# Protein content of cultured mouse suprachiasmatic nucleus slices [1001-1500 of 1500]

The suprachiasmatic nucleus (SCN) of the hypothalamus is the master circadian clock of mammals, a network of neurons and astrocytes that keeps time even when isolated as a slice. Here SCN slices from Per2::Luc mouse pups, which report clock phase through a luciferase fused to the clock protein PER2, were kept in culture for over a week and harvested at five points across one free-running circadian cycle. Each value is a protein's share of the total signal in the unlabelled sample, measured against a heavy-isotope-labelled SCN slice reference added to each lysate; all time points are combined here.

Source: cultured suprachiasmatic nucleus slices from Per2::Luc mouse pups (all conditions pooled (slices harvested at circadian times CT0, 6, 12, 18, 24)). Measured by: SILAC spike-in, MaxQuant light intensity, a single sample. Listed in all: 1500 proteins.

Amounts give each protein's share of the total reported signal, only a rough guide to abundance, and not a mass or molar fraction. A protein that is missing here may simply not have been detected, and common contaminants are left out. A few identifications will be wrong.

rank	symbol	protein	amount (ppm)
1001	Clic1	Chloride intracellular channel protein 1	83
1002	Abhd4	(Lyso)-N-acylphosphatidylethanolamine lipase	82
1003	Api5	Apoptosis inhibitor 5	82
1004	Atp6v1g2	V-type proton ATPase subunit G 2	82
1005	Pa2g4	Proliferation-associated protein 2G4	82
1006	Fdps	Farnesyl pyrophosphate synthase	82
1007	Prkca	Protein kinase C alpha type	81
1008	Bcat1	Branched-chain-amino-acid aminotransferase, cytosolic	81
1009	Snrpb/Snrpn	Small nuclear ribonucleoprotein-associated protein B	81
1010	Eif1/Eif1b	Eukaryotic translation initiation factor 1	81
1011	Ctsa	Lysosomal protective protein	81
1012	Flot1	Flotillin-1	80
1013	Snx3	Sorting nexin-3	80
1014	Ufd1	Ubiquitin recognition factor in ER-associated degradation protein 1	80
1015	Vars1	Valine--tRNA ligase	80
1016	Rab21	Ras-related protein Rab-21	80
1017	Ubqln1	Ubiquilin-1	80
1018	Rpl28	Large ribosomal subunit protein eL28	80
1019	Stat1	Signal transducer and activator of transcription 1	79
1020	Ergic1	Endoplasmic reticulum-Golgi intermediate compartment protein 1	79
1021	U2af1/U2af1l4	Splicing factor U2AF 35 kDa subunit	79
1022	Gba1	Lysosomal acid glucosylceramidase	79
1023	Napa	Alpha-soluble NSF attachment protein	79
1024	Hexa	Beta-hexosaminidase subunit alpha	78
1025	Padi2	Protein-arginine deiminase type-2	78
1026	Gart	Trifunctional purine biosynthetic protein adenosine-3	78
1027	Agpat5	1-acyl-sn-glycerol-3-phosphate acyltransferase epsilon	78
1028	Nedd4	E3 ubiquitin-protein ligase NEDD4	78
1029	Tollip	Toll-interacting protein	78
1030	Nt5c	5'(3')-deoxyribonucleotidase, cytosolic type	78
1031	Hmgcs1	Hydroxymethylglutaryl-CoA synthase, cytoplasmic	77
1032	Cd200	OX-2 membrane glycoprotein	77
1033	Atad1	Outer mitochondrial transmembrane helix translocase	77
1034	Oplah	5-oxoprolinase	77
1035	Fahd2a	Oxaloacetate tautomerase Fahd2a, mitochondrial	77
1036	H1-1	Histone H1.1	76
1037	Capns1	Calpain small subunit 1	76
1038	Atp1b3	Sodium/potassium-transporting ATPase subunit beta-3	76
1039	Kcnj10	ATP-sensitive inward rectifier potassium channel 10	76
1040	Cbx3	Chromobox protein homolog 3	75
1041	Banf1	Barrier-to-autointegration factor	74
1042	Samm50	Sorting and assembly machinery component 50 homolog	74
1043	Fbxl17	F-box/LRR-repeat protein 17	73
1044	Nckap1	Nck-associated protein 1	73
1045	Nherf1	Na(+)/H(+) exchange regulatory cofactor NHE-RF1	73
1046	Atp8a1	Phospholipid-transporting ATPase IA	73
1047	Dnm2	Dynamin-2	73
1048	Rap2b	Ras-related protein Rap-2b	72
1049	Ndufa5	NADH dehydrogenase [ubiquinone] 1 alpha subcomplex subunit 5	72
1050	Ppp3r1	Calcineurin subunit B type 1	72
1051	Pdcd5	Programmed cell death protein 5	72
1052	Cnpy2	Protein canopy homolog 2	72
1053	Hnrnpll	Heterogeneous nuclear ribonucleoprotein L-like	71
1054	Sf3b1	Splicing factor 3B subunit 1	71
1055	Eif3d	Eukaryotic translation initiation factor 3 subunit D	71
1056	G3bp1	Ras GTPase-activating protein-binding protein 1	71
1057	Rhob	Rho-related GTP-binding protein RhoB	71
1058	Cd109	CD109 antigen	70
1059	Rbbp9	Serine hydrolase RBBP9	70
1060	Ndufs8	NADH dehydrogenase [ubiquinone] iron-sulfur protein 8, mitochondrial	70
1061	Rpl32	Large ribosomal subunit protein eL32	70
1062	Apoo	MICOS complex subunit Mic26	69
1063	Bola2	BolA-like protein 2	69
1064	Rad23b	UV excision repair protein RAD23 homolog B	69
1065	Eloc	Elongin-C	69
1066	Slc27a1	Long-chain fatty acid transport protein 1	69
1067	Vta1	Vacuolar protein sorting-associated protein VTA1 homolog	68
1068	Clpp	ATP-dependent Clp protease proteolytic subunit, mitochondrial	68
1069	Ap3b2	AP-3 complex subunit beta-2	68
1070	M6pr	Cation-dependent mannose-6-phosphate receptor	68
1071	Arsb	Arylsulfatase B	68
1072	Aifm1	Apoptosis-inducing factor 1, mitochondrial	68
1073	Cend1	Cell cycle exit and neuronal differentiation protein 1	67
1074	Eif3m	Eukaryotic translation initiation factor 3 subunit M	67
1075	U2af2	Splicing factor U2AF 65 kDa subunit	67
1076	Ppa2	Inorganic pyrophosphatase 2, mitochondrial	66
1077	Phpt1	14 kDa phosphohistidine phosphatase	66
1078	Fermt2	Fermitin family homolog 2	66
1079	Ndufa12	NADH dehydrogenase [ubiquinone] 1 alpha subcomplex subunit 12	66
1080	Faf2	FAS-associated factor 2	66
1081	Gap43	Neuromodulin	66
1082	Gorasp2	Golgi reassembly-stacking protein 2	66
1083	Nebl	LIM zinc-binding domain-containing Nebulette	66
1084	Epm2aip1	EPM2A-interacting protein 1	65
1085	Acp1	Low molecular weight phosphotyrosine protein phosphatase	65
1086	Rbm14	RNA-binding protein 14	65
1087	Negr1	Neuronal growth regulator 1	65
1088	Rpl15	Large ribosomal subunit protein eL15	65
1089	Capg	Macrophage-capping protein	65
1090	Aldh3a2	Aldehyde dehydrogenase family 3 member A2	65
1091	Tmem33	Transmembrane protein 33	65
1092	Gsk3b	Glycogen synthase kinase-3 beta	64
1093	Twf1	Twinfilin-1	64
1094	Dcps	m7GpppX diphosphatase	63
1095	Tpp2	Tripeptidyl-peptidase 2	63
1096	Slc6a9	Sodium- and chloride-dependent glycine transporter 1	63
1097	Micos13	MICOS complex subunit MIC13	63
1098	Ola1	Obg-like ATPase 1	63
1099	Rab3c	Ras-related protein Rab-3C	63
1100	Cops7a	COP9 signalosome complex subunit 7a	63
1101	Mccc2	Methylcrotonoyl-CoA carboxylase beta chain, mitochondrial	63
1102	Napb	Beta-soluble NSF attachment protein	62
1103	Ppp1r7	Protein phosphatase 1 regulatory subunit 7	62
1104	Nit2	Omega-amidase NIT2	62
1105	Arpc5	Actin-related protein 2/3 complex subunit 5	62
1106	Pcsk2	Neuroendocrine convertase 2	62
1107	Cab39	Calcium-binding protein 39	62
1108	Eif5	Eukaryotic translation initiation factor 5	61
1109	Sgta	Small glutamine-rich tetratricopeptide repeat-containing protein alpha	61
1110	Ctnnd1	Catenin delta-1	61
1111	Ndufc2	NADH dehydrogenase [ubiquinone] 1 subunit C2	61
1112	Gps1	COP9 signalosome complex subunit 1	61
1113	Sirpa	Tyrosine-protein phosphatase non-receptor type substrate 1	61
1114	Arl1	ADP-ribosylation factor-like protein 1	61
1115	Magoh/Magohb	Protein mago nashi homolog	61
1116	Tpm1	Tropomyosin alpha-1 chain	60
1117	Ctnnd2	Catenin delta-2	60
1118	Prnp	Major prion protein	60
1119	Adss2	Adenylosuccinate synthetase isozyme 2	60
1120	Eif2s2	Eukaryotic translation initiation factor 2 subunit 2	59
1121	Ssr1	Translocon-associated protein subunit alpha	59
1122	Acads	Short-chain specific acyl-CoA dehydrogenase, mitochondrial	59
1123	Oxsr1	Serine/threonine-protein kinase OSR1	59
1124	Auh	Methylglutaconyl-CoA hydratase, mitochondrial	59
1125	Slc7a5	Large neutral amino acids transporter small subunit 1	59
1126	Snx6	Sorting nexin-6	59
1127	Pip4k2a	Phosphatidylinositol 5-phosphate 4-kinase type-2 alpha	59
1128	Erap1	Endoplasmic reticulum aminopeptidase 1	59
1129	Abi1	Abl interactor 1	59
1130	Srm	Spermidine synthase	59
1131	Vwa5a	von Willebrand factor A domain-containing protein 5A	58
1132	Acyp1	Acylphosphatase-1	58
1133	Vbp1	Prefoldin subunit 3	58
1134	Pycr2	Pyrroline-5-carboxylate reductase 2	58
1135	Rbm39	RNA-binding protein 39	58
1136	Cpsf6	Cleavage and polyadenylation specificity factor subunit 6	58
1137	Lcp1/Pls3	Plastin-2	58
1138	Gpt2	Alanine aminotransferase 2	58
1139	Ube2m	NEDD8-conjugating enzyme Ubc12	58
1140	Copz1	Coatomer subunit zeta-1	58
1141	Pfdn5	Prefoldin subunit 5	57
1142	Tial1	Nucleolysin TIAR	57
1143	Ube2i	SUMO-conjugating enzyme UBC9	56
1144	Inpp1	Inositol polyphosphate 1-phosphatase	56
1145	Tbcb	Tubulin-folding cofactor B	56
1146	Sccpdh	Saccharopine dehydrogenase-like oxidoreductase	56
1147	Nras/Hras/Kras	GTPase NRas	55
1148	Lman2	Vesicular integral-membrane protein VIP36	55
1149	Scpep1	Retinoid-inducible serine carboxypeptidase	55
1150	Txndc5	Thioredoxin domain-containing protein 5	55
1151	Grhpr	Glyoxylate reductase/hydroxypyruvate reductase	54
1152	Timm44	Mitochondrial import inner membrane translocase subunit TIM44	54
1153	Upf1	Regulator of nonsense transcripts 1	54
1154	Pak2	Serine/threonine-protein kinase PAK 2	54
1155	Ddah2	Putative hydrolase DDAH2	54
1156	Cpne3	Copine-3	54
1157	Endod1	Endonuclease domain-containing 1 protein	54
1158	Gpx4	Phospholipid hydroperoxide glutathione peroxidase GPX4	54
1159	Ap1g1	AP-1 complex subunit gamma-1	53
1160	Rangap1	Ran GTPase-activating protein 1	53
1161	Nampt	Nicotinamide phosphoribosyltransferase	53
1162	Ap2s1	AP-2 complex subunit sigma	53
1163	Gclc	Glutamate--cysteine ligase catalytic subunit	53
1164	Tars1	Threonine--tRNA ligase 1, cytoplasmic	52
1165	Aldh18a1	Delta-1-pyrroline-5-carboxylate synthase	52
1166	Nudt21	Cleavage and polyadenylation specificity factor subunit 5	52
1167	Fads2	Acyl-CoA 6-desaturase	52
1168	Gstm7/Gstm2	Glutathione S-transferase Mu 7	51
1169	Sarnp	SAP domain-containing ribonucleoprotein	51
1170	Aak1	AP2-associated protein kinase 1	51
1171	Pgls	6-phosphogluconolactonase	51
1172	Rhot1	Mitochondrial Rho GTPase 1	51
1173	Cpne1	Copine-1	51
1174	Calu	Calumenin	50
1175	Lancl2	LanC-like protein 2	50
1176	Ptrh2	Peptidyl-tRNA hydrolase 2, mitochondrial	50
1177	Cops6	COP9 signalosome complex subunit 6	49
1178	Npl	N-acetylneuraminate lyase	49
1179	Sugt1	Protein SGT1 homolog	49
1180	Tnr	Tenascin-R	49
1181	Ppp2r5e	Serine/threonine-protein phosphatase 2A 56 kDa regulatory subunit epsilon isoform	49
1182	Adk	Adenosine kinase	49
1183	Trmt112	Multifunctional methyltransferase subunit TRM112-like protein	49
1184	Pfas	Phosphoribosylformylglycinamidine synthase	49
1185	Pdcd6ip	Programmed cell death 6-interacting protein	49
1186	Vapb	Vesicle-associated membrane protein-associated protein B	48
1187	Safb/Safb2	Scaffold attachment factor B1	48
1188	Bcan	Brevican core protein	48
1189	Chchd2	Coiled-coil-helix-coiled-coil-helix domain-containing protein 2	48
1190	Tjp1	Tight junction protein 1	48
1191	Pfkp	ATP-dependent 6-phosphofructokinase, platelet type	47
1192	Nedd8	Ubiquitin-like protein NEDD8	47
1193	Galc	Galactocerebrosidase	47
1194	Mtx2	Metaxin-2	47
1195	Cope	Coatomer subunit epsilon	46
1196	Ptpn11	Tyrosine-protein phosphatase non-receptor type 11	46
1197	Prkcsh	Glucosidase 2 subunit beta	46
1198	Dpp7	Dipeptidyl peptidase 2	46
1199	Gnpda1	Glucosamine-6-phosphate deaminase 1	46
1200	Coro1a	Coronin-1A	46
1201	Echdc1	Ethylmalonyl-CoA decarboxylase	46
1202	Wdr7	WD repeat-containing protein 7	46
1203	Dtna	Dystrobrevin alpha	46
1204	Vps26a	Vacuolar protein sorting-associated protein 26A	45
1205	Etf1	Eukaryotic peptide chain release factor subunit 1	45
1206	Psmb7	Proteasome subunit beta type-7	45
1207	Arvcf	Splicing regulator ARVCF	45
1208	Pmpca	Mitochondrial-processing peptidase subunit alpha	45
1209	Dnajc5	DnaJ homolog subfamily C member 5	45
1210	Cask	Peripheral plasma membrane protein CASK	45
1211	Acyp2	Acylphosphatase-2	45
1212	Stx7	Syntaxin-7	45
1213	Acaca	Acetyl-CoA carboxylase 1	44
1214	Q91V76	Ester hydrolase C11orf54 homolog	44
1215	Fam136a	Protein FAM136A	44
1216	Myl6/Myl6b	Myosin light polypeptide 6	44
1217	Mtcl3	Microtubule cross-linking factor 3	44
1218	Abce1	ATP-binding cassette sub-family E member 1	44
1219	Sqor	Sulfide:quinone oxidoreductase, mitochondrial	44
1220	Amph	Amphiphysin	44
1221	Sacm1l	Phosphatidylinositol-3-phosphatase SAC1	43
1222	Scg5	Neuroendocrine protein 7B2	43
1223	Luc7l2/Luc7l	Putative RNA-binding protein Luc7-like 2	43
1224	Rbm8a	RNA-binding protein 8A	43
1225	Sh3glb2	Endophilin-B2	43
1226	Eif3h	Eukaryotic translation initiation factor 3 subunit H	43
1227	Eftud2	116 kDa U5 small nuclear ribonucleoprotein component	43
1228	Rbx1	E3 ubiquitin-protein ligase RBX1	42
1229	Mtarc2	Mitochondrial amidoxime reducing component 2	42
1230	Tpbg	Trophoblast glycoprotein	42
1231	Cmtm5	CKLF-like MARVEL transmembrane domain-containing protein 5	42
1232	Nit1	Deaminated glutathione amidase	42
1233	Nxn	Nucleoredoxin	42
1234	Fam162a	Protein FAM162A	42
1235	Sec11a	Signal peptidase complex catalytic subunit SEC11A	41
1236	Rps15	Small ribosomal subunit protein uS19	41
1237	Mpst	3-mercaptopyruvate sulfurtransferase	41
1238	Chchd6	MICOS complex subunit Mic25	41
1239	Ndufab1	Acyl carrier protein, mitochondrial	41
1240	Ubap2l	Ubiquitin-associated protein 2-like	41
1241	Nsdhl	Sterol-4-alpha-carboxylate 3-dehydrogenase, decarboxylating	41
1242	Hspa12a	Heat shock 70 kDa protein 12A	41
1243	Ehd1	EH domain-containing protein 1	40
1244	Ociad1	OCIA domain-containing protein 1	40
1245	Gtf2i	General transcription factor II-I	40
1246	Hpcal1/Ncald/Hpca	Hippocalcin-like protein 1	40
1247	Ppm1a	Protein phosphatase 1A	39
1248	Stk26/Stk25/Stk24	Serine/threonine-protein kinase 26	39
1249	Slc6a17	Sodium-dependent neutral amino acid transporter SLC6A17	39
1250	Purb	Transcriptional regulator protein Pur-beta	39
1251	Klc1	Kinesin light chain 1	39
1252	Rpl37a	Large ribosomal subunit protein eL43	39
1253	Cadm3	Cell adhesion molecule 3	39
1254	Kars1	Lysine--tRNA ligase	39
1255	Akr1e2	1,5-anhydro-D-fructose reductase	39
1256	Mpp2	MAGUK p55 subfamily member 2	39
1257	Ecpas	Proteasome adapter and scaffold protein ECM29	38
1258	Idi1	Isopentenyl-diphosphate Delta-isomerase 1	38
1259	Ndufs7	NADH dehydrogenase [ubiquinone] iron-sulfur protein 7, mitochondrial	38
1260	Myg1	MYG1 exonuclease	38
1261	Entpd2	Ectonucleoside triphosphate diphosphohydrolase 2	38
1262	Puf60	Poly(U)-binding-splicing factor PUF60	38
1263	Ruvbl2	RuvB-like 2	38
1264	Acin1	Apoptotic chromatin condensation inducer in the nucleus	38
1265	Agpat3	1-acyl-sn-glycerol-3-phosphate acyltransferase gamma	38
1266	Cbx5	Chromobox protein homolog 5	37
1267	Fnta	Protein farnesyltransferase/geranylgeranyltransferase type-1 subunit alpha	37
1268	Scg3	Secretogranin-3	37
1269	Rnpep	Aminopeptidase B	37
1270	Smu1	WD40 repeat-containing protein SMU1	37
1271	Gpd1l	Glycerol-3-phosphate dehydrogenase 1-like protein	37
1272	Dmxl2	DmX-like protein 2	36
1273	Grpel1	GrpE protein homolog 1, mitochondrial	36
1274	Scfd1	Sec1 family domain-containing protein 1	36
1275	Pclo	Protein piccolo	36
1276	Tjp2	Tight junction protein 2	36
1277	Gmpr	GMP reductase 1	35
1278	Ndufs6	NADH dehydrogenase [ubiquinone] iron-sulfur protein 6, mitochondrial	35
1279	Psme2	Proteasome activator complex subunit 2	35
1280	Cul5	Cullin-5	35
1281	Ndufb7	NADH dehydrogenase [ubiquinone] 1 beta subcomplex subunit 7	35
1282	Ift22	Intraflagellar transport protein 22 homolog	34
1283	Mcts1/Mcts2	Malignant T-cell-amplified sequence 1	34
1284	Ptma	Prothymosin alpha	34
1285	Adrm1	Proteasomal ubiquitin receptor ADRM1	34
1286	Farsa	Phenylalanine--tRNA ligase alpha subunit	34
1287	Stt3b	Dolichyl-diphosphooligosaccharide--protein glycosyltransferase subunit STT3B	34
1288	Dhrs4	Dehydrogenase/reductase SDR family member 4	34
1289	Sri	Sorcin	34
1290	Eif6	Eukaryotic translation initiation factor 6	34
1291	Sf1	Splicing factor 1	34
1292	Fuom	Fucose mutarotase	34
1293	Eif3k	Eukaryotic translation initiation factor 3 subunit K	34
1294	Plxnb1	Plexin-B1	34
1295	Hspa1a/Hspa1b	Heat shock 70 kDa protein 1A	34
1296	Myh14	Myosin-14	34
1297	Snrpb2/Snrpa	U2 small nuclear ribonucleoprotein B''	33
1298	Arf5	ADP-ribosylation factor 5	33
1299	Mybbp1a	Myb-binding protein 1A	33
1300	Rps29	Small ribosomal subunit protein uS14	33
1301	Fam120c	Constitutive coactivator of PPAR-gamma-like protein 2	33
1302	Sh3gl2/Sh3gl1	Endophilin-A1	33
1303	Mff	Mitochondrial fission factor	33
1304	Cops5	COP9 signalosome complex subunit 5	33
1305	Raly	RNA-binding protein Raly	32
1306	Wdr6	tRNA (34-2'-O)-methyltransferase regulator WDR6	32
1307	Tmx3	Protein disulfide-isomerase TMX3	32
1308	Slc12a5/Slc12a6	Solute carrier family 12 member 5	32
1309	Uchl3/Uchl4	Ubiquitin carboxyl-terminal hydrolase isozyme L3	32
1310	Top2b	DNA topoisomerase 2-beta	32
1311	Cdc42ep4	Cdc42 effector protein 4	32
1312	Tmx2	Thioredoxin-related transmembrane protein 2	32
1313	Asl	Argininosuccinate lyase	32
1314	Lars1	Leucine--tRNA ligase, cytoplasmic	32
1315	Gfpt1	Glutamine--fructose-6-phosphate aminotransferase [isomerizing] 1	32
1316	Psme4	Proteasome activator complex subunit 4	31
1317	Ntrk2	BDNF/NT-3 growth factors receptor	31
1318	Snrpa1	U2 small nuclear ribonucleoprotein A'	31
1319	Eif3g	Eukaryotic translation initiation factor 3 subunit G	31
1320	Acot2	Acyl-coenzyme A thioesterase 2, mitochondrial	31
1321	Cntn1	Contactin-1	31
1322	Mat2b	Methionine adenosyltransferase 2 subunit beta	30
1323	Kctd12/Kctd16	BTB/POZ domain-containing protein KCTD12	30
1324	Pdlim5	PDZ and LIM domain protein 5	30
1325	Sf3a1	Splicing factor 3A subunit 1	30
1326	Opa1	Dynamin-like GTPase OPA1, mitochondrial	29
1327	Psmd7	26S proteasome non-ATPase regulatory subunit 7	29
1328	Cpt1a	Carnitine O-palmitoyltransferase 1, liver isoform	29
1329	Abr	Active breakpoint cluster region-related protein	29
1330	Vps45	Vacuolar protein sorting-associated protein 45	29
1331	Ctif	CBP80/20-dependent translation initiation factor	29
1332	Drg2	Developmentally-regulated GTP-binding protein 2	29
1333	RO60	RNA-binding protein Ro60	29
1334	Cyfip2	Cytoplasmic FMR1-interacting protein 2	29
1335	Cpne2	Copine-2	28
1336	Pcca	Propionyl-CoA carboxylase alpha chain, mitochondrial	28
1337	Nqo1	NAD(P)H dehydrogenase [quinone] 1	28
1338	Dpp3	Dipeptidyl peptidase 3	28
1339	Dync1i2	Cytoplasmic dynein 1 intermediate chain 2	28
1340	Nisch	Nischarin	28
1341	Akt1	RAC-alpha serine/threonine-protein kinase	28
1342	Abhd12	Lysophosphatidylserine lipase ABHD12	27
1343	Uap1l1	UDP-N-acetylhexosamine pyrophosphorylase-like protein 1	27
1344	Rtn4ip1	NAD(P)H oxidoreductase RTN4IP1, mitochondrial	27
1345	Exoc4	Exocyst complex component 4	26
1346	Aco1	Cytoplasmic aconitate hydratase	26
1347	Snrpe	Small nuclear ribonucleoprotein E	26
1348	Edil3	EGF-like repeat and discoidin I-like domain-containing protein 3	26
1349	Xpo7	Exportin-7	26
1350	Iars1	Isoleucine--tRNA ligase, cytoplasmic	26
1351	Eif3i	Eukaryotic translation initiation factor 3 subunit I	26
1352	Cdk5	Cyclin-dependent kinase 5	25
1353	Tom1	Target of Myb1 membrane trafficking protein	25
1354	Nt5c2	Cytosolic purine 5'-nucleotidase	25
1355	Palm	Paralemmin-1	25
1356	Csde1	Cold shock domain-containing protein E1	25
1357	Tnpo1	Transportin-1	24
1358	Relch	RAB11-binding protein RELCH	24
1359	Cap2	Adenylyl cyclase-associated protein 2	24
1360	Srrt	Serrate RNA effector molecule homolog	24
1361	Isoc2a	Isochorismatase domain-containing protein 2A	24
1362	Arsa	Arylsulfatase A	24
1363	Ppp2r5a	Serine/threonine-protein phosphatase 2A 56 kDa regulatory subunit alpha isoform	23
1364	Hdlbp	Vigilin	23
1365	Srp54	Signal recognition particle subunit SRP54	23
1366	Nedd4l	E3 ubiquitin-protein ligase NEDD4-like	23
1367	Mapk9/Mapk10/Mapk8	Mitogen-activated protein kinase 9	23
1368	Efhd2/Efhd1	EF-hand domain-containing protein D2	23
1369	Slc5a3	Sodium/myo-inositol cotransporter	23
1370	Hsd17b12	Very-long-chain 3-oxoacyl-CoA reductase	23
1371	Mgll	Monoglyceride lipase	23
1372	Wdr37	WD repeat-containing protein 37	23
1373	Marcksl1	MARCKS-related protein	23
1374	Ctsc	Dipeptidyl peptidase 1	23
1375	Atad3a	ATPase family AAA domain-containing protein 3A	23
1376	Isoc1	Isochorismatase domain-containing protein 1	23
1377	Brox	BRO1 domain-containing protein BROX	23
1378	Mpdu1	Mannose-P-dolichol utilization defect 1 protein	23
1379	Yars1	Tyrosine--tRNA ligase, cytoplasmic	23
1380	Nrdc	Nardilysin	23
1381	Mmut	Methylmalonyl-CoA mutase, mitochondrial	23
1382	Yes1	Tyrosine-protein kinase Yes	23
1383	Snx2	Sorting nexin-2	22
1384	Ktn1	Kinectin	22
1385	Mdp1	Magnesium-dependent phosphatase 1	22
1386	Letmd1	LETM1 domain-containing protein 1	22
1387	Actr10	Actin-related protein 10	22
1388	Hip1r	Huntingtin-interacting protein 1-related protein	22
1389	Mesd	LRP chaperone MESD	22
1390	Ago2	Protein argonaute-2	21
1391	Crot	Peroxisomal carnitine O-octanoyltransferase	21
1392	Bri3bp	BRI3-binding protein	21
1393	Sar1b	Small COPII coat GTPase SAR1B	21
1394	Pdlim4	PDZ and LIM domain protein 4	21
1395	Ssbp1	Single-stranded DNA-binding protein, mitochondrial	20
1396	Tiprl	TIP41-like protein	20
1397	Praf2	PRA1 family protein 2	20
1398	Oga	Protein O-GlcNAcase	20
1399	Picalm	Phosphatidylinositol-binding clathrin assembly protein	20
1400	Flnb	Filamin-B	20
1401	Selenom	Selenoprotein M	20
1402	Ak4	Adenylate kinase 4, mitochondrial	19
1403	Uba3	NEDD8-activating enzyme E1 catalytic subunit	19
1404	Agpat4	1-acyl-sn-glycerol-3-phosphate acyltransferase delta	19
1405	Chd4	Chromodomain-helicase-DNA-binding protein 4	19
1406	Wdr54	WD repeat-containing protein 54	19
1407	Cadps2	Calcium-dependent secretion activator 2	19
1408	Comt	Catechol O-methyltransferase	19
1409	Pbxip1	Pre-B-cell leukemia transcription factor-interacting protein 1	19
1410	Srp68	Signal recognition particle subunit SRP68	19
1411	Nrxn3	Neurexin-3	19
1412	Pitpnm1	Membrane-associated phosphatidylinositol transfer protein 1	19
1413	Lrrc47	Leucine-rich repeat-containing protein 47	19
1414	Igsf8	Immunoglobulin superfamily member 8	19
1415	Cul1	Cullin-1	18
1416	Nrbp1	Nuclear receptor-binding protein	18
1417	Gstk1	Glutathione S-transferase kappa 1	18
1418	Slc8a1	Sodium/calcium exchanger 1	18
1419	Stim1	Stromal interaction molecule 1	18
1420	Mtnd1	NADH-ubiquinone oxidoreductase chain 1	18
1421	Thyn1	Thymocyte nuclear protein 1	17
1422	Syt10	Synaptotagmin-10	17
1423	Cda	Cytidine deaminase	17
1424	Mms19	MMS19 nucleotide excision repair protein homolog	17
1425	Vwa8	von Willebrand factor A domain-containing protein 8	16
1426	Ide	Insulin-degrading enzyme	16
1427	Pgm3	Phosphoacetylglucosamine mutase	16
1428	Arhgef7	Rho guanine nucleotide exchange factor 7	16
1429	Ccdc47	PAT complex subunit CCDC47	16
1430	Cfap36	Cilia- and flagella-associated protein 36	16
1431	Nop58	Nucleolar protein 58	15
1432	Mon2	Protein MON2 homolog	15
1433	Nploc4	Nuclear protein localization protein 4 homolog	15
1434	Stxbp3	Syntaxin-binding protein 3	15
1435	Gprasp2	G-protein coupled receptor-associated sorting protein 2	15
1436	Stx1a	Syntaxin-1A	14
1437	Atl1/Atl3	Atlastin-1	14
1438	Rmdn3	Regulator of microtubule dynamics protein 3	14
1439	Cacna2d1	Voltage-dependent calcium channel subunit alpha-2/delta-1	14
1440	Comtd1	Catechol O-methyltransferase domain-containing protein 1	14
1441	Rraga/Rragb	Ras-related GTP-binding protein A	14
1442	Atp6ap1	V-type proton ATPase subunit S1	14
1443	Ehd3	EH domain-containing protein 3	14
1444	Mtdh	Protein LYRIC	13
1445	Kif2a	Kinesin-like protein KIF2A	13
1446	Csnk1a1	Casein kinase I isoform alpha	13
1447	Gsto1	Glutathione S-transferase omega-1	13
1448	Txnrd2	Thioredoxin reductase 2, mitochondrial	13
1449	Ccar2	Cell cycle and apoptosis regulator protein 2	13
1450	Cul4a	Cullin-4A	13
1451	Lrrc8a	Volume-regulated anion channel subunit LRRC8A	13
1452	Slc25a25	Mitochondrial adenyl nucleotide antiporter SLC25A25	12
1453	Syne1	Nesprin-1	12
1454	Iqsec1	IQ motif and SEC7 domain-containing protein 1	12
1455	Pgp	Glycerol-3-phosphate phosphatase	12
1456	Vps33a	Vacuolar protein sorting-associated protein 33A	12
1457	Pcsk1	Neuroendocrine convertase 1	12
1458	Ctnnbl1	Beta-catenin-like protein 1	11
1459	Prkar1a	cAMP-dependent protein kinase type I-alpha regulatory subunit	11
1460	Plcxd3	PI-PLC X domain-containing protein 3	11
1461	Plaa	Phospholipase A-2-activating protein	11
1462	L1cam	Neural cell adhesion molecule L1	10
1463	Ipo9	Importin-9	10
1464	Tp53bp1	TP53-binding protein 1	10
1465	Rnf14	E3 ubiquitin-protein ligase RNF14	9.9
1466	Atxn2l	Ataxin-2-like protein	9.9
1467	Ppfia2/Ppfia3	Liprin-alpha-2	9.8
1468	Coro1b	Coronin-1B	9.6
1469	Bcs1l	Mitochondrial chaperone BCS1	9.5
1470	Ubl4a	Ubiquitin-like protein 4A	9.3
1471	Emc2	ER membrane protein complex subunit 2	9.3
1472	Plcb1	1-phosphatidylinositol 4,5-bisphosphate phosphodiesterase beta-1	9
1473	Cyria	CYFIP-related Rac1 interactor A	8.5
1474	Xpo5	Exportin-5	8.5
1475	Adss1	Adenylosuccinate synthetase isozyme 1	8.3
1476	Akap12	A-kinase anchor protein 12	8.2
1477	Golga2	Golgin subfamily A member 2	8
1478	Etnppl	Ethanolamine-phosphate phospho-lyase	7.8
1479	Eif2a	Eukaryotic translation initiation factor 2A	7.7
1480	Cmbl	Carboxymethylenebutenolidase homolog	7.7
1481	Hacl1	2-hydroxyacyl-CoA lyase 1	7.4
1482	Micu3	Calcium uptake protein 3, mitochondrial	7.3
1483	Kifap3	Kinesin-associated protein 3	7.2
1484	Skic8	Superkiller complex protein 8	6.6
1485	Apool	MICOS complex subunit Mic27	6.5
1486	Afdn	Afadin	6.3
1487	Usp24	Ubiquitin carboxyl-terminal hydrolase 24	6.1
1488	Kif1a/Kif1b	Kinesin-like protein KIF1A	6
1489	Aprt	Adenine phosphoribosyltransferase	5.8
1490	Ephb2	Ephrin type-B receptor 2	5.7
1491	Tbc1d24	TBC1 domain family member 24	5.4
1492	Mtatp8	ATP synthase F(0) complex subunit 8	5.4
1493	Tpr	Nucleoprotein TPR	5.3
1494	Washc2	WASH complex subunit 2	4.7
1495	Asap2	Arf-GAP with SH3 domain, ANK repeat and PH domain-containing protein 2	4.4
1496	Minar2	Major intrinsically disordered NOTCH2-binding receptor 1-like homolog	4.3
1497	Eif4b	Eukaryotic translation initiation factor 4B	3.6
1498	Abcb8	Mitochondrial potassium channel ATP-binding subunit	3.2
1499	Bsn	Protein bassoon	2
1500	Hmgn2	Non-histone chromosomal protein HMG-17	2